grcA – Autonomous glycyl radical cofactor, Proteus mirabilis

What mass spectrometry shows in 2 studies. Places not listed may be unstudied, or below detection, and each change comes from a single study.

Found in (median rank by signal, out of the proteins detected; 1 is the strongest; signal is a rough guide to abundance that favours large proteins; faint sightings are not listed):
• cultured cells: no. 220 of 1700 (1 study)
• biofilm (Proteus mirabilis with Enterococcus faecalis): no. 450 of 5000 (1 study)
• biofilm (Proteus mirabilis with Escherichia coli with Enterococcus faecalis): no. 520 of 5700 (1 study)
• biofilm (Proteus mirabilis with Escherichia coli): no. 620 of 5300 (1 study)